== Kidney cortex metabolites under intensive versus standard insulin in streptozotocin-diabetic rats ==

Rats made diabetic with streptozotocin, a beta-cell toxin, were given either intensive insulin, which kept blood glucose near 20 mM, or standard low-dose insulin, which left it above 28 mM. Kidney cortex metabolites were then compared between the two groups by targeted GC-MS. The groups differ in insulin dose as well as in blood glucose.

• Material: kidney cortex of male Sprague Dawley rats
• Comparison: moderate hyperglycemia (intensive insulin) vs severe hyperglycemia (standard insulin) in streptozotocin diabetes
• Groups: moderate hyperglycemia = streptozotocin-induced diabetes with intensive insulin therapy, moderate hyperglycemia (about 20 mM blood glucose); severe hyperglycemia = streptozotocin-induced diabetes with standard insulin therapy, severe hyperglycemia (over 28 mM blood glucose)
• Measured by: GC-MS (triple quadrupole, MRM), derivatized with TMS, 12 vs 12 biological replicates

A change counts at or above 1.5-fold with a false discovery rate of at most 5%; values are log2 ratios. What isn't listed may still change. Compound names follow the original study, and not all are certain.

Of 200 compounds compared, 17 were higher and 25 lower in “moderate hyperglycemia” than in “severe hyperglycemia”.

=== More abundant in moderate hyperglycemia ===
Palmitoleic acid: +2.2, 12/12 agree, q=6e-09; 2-Aminobutyric acid: +1.5, 11/12 agree, q=0.001; Cystathionine: +1.3, 11/12 agree, q=0.03; 2-Aminoadipic acid: +1.3, 12/12 agree, q=0.0002; Ethylmalonic acid: +1.2, 11/12 agree, q=0.0008; Mesaconic acid: +1.2, 11/12 agree, q=0.0007; 2-Aminooctanoic acid: +1.0, 12/12 agree, q=9e-07; Methylsuccinic acid: +0.9, 11/12 agree, q=0.01; O-Acetylserine: +0.8, 12/12 agree, q=0.04; Thymine: +0.8, 12/12 agree, q=5e-05; Isobutyrylglycine: +0.8, 12/12 agree, q=4e-06; Threonine: +0.8, 12/12 agree, q=5e-08; 2-Hydroxyisobutyric acid: +0.7, 10/12 agree, q=0.02; 4-Hydroxyproline: +0.7, 12/12 agree, q=8e-05; Acetylglycine: +0.6, 11/12 agree, q=7e-05; Uric acid: +0.6, 10/12 agree, q=0.05; N-Acetylserine: +0.6, 11/12 agree, q=0.02.

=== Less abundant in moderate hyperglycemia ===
3-Phenyllactic acid: -2.5, 12/12 agree, q=2e-05; Homocystine: -2.0, 12/12 agree, q=0.0003; Glucaric acid: -1.8, 12/12 agree, q=6e-05; Mannitol: -1.4, 11/12 agree, q=0.02; Citramalic acid: -1.3, 12/12 agree, q=0.0006; GABA: -1.3, 12/12 agree, q=2e-05; Fructose: -1.0, 12/12 agree, q=0.001; 2-Aminopimelic acid: -0.9, 11/12 agree, q=0.001; Citric acid: -0.9, 11/12 agree, q=0.002; 2-Hydroxyisovaleric acid: -0.9, 12/12 agree, q=2e-05; Margaric acid: -0.9, 12/12 agree, q=2e-05; Ascorbic acid: -0.9, 10/12 agree, q=0.01; Pimelic acid: -0.8, 12/12 agree, q=0.001; Isocitric acid: -0.8, 12/12 agree, q=0.001; Galactitol: -0.8, 12/12 agree, q=0.005; Sorbitol: -0.8, 12/12 agree, q=0.006; Fructose 1-phosphate: -0.7, 10/12 agree, q=0.05; Glucosamine: -0.7, 10/12 agree, q=0.01; Spermidine: -0.7, 10/12 agree, q=0.01; Threitol: -0.7, 12/12 agree, q=0.003; Xylitol: -0.7, 12/12 agree, q=0.0002; Indole-3-acetic acid: -0.7, 11/12 agree, q=0.009; Gluconic acid: -0.6, 10/12 agree, q=0.02; Malic acid: -0.6, 12/12 agree, q=0.004; Arabinose: -0.6, 12/12 agree, q=0.006.

With tighter glucose control, glucose-derived polyols and sugars are lower, including sorbitol, galactitol, fructose and fructose 1-phosphate. The TCA cycle intermediates citrate, isocitrate and malate are also lower. Palmitoleic acid is about 4.6-fold higher in the intensively treated rats, which may reflect insulin's stimulation of fatty acid synthesis and desaturation.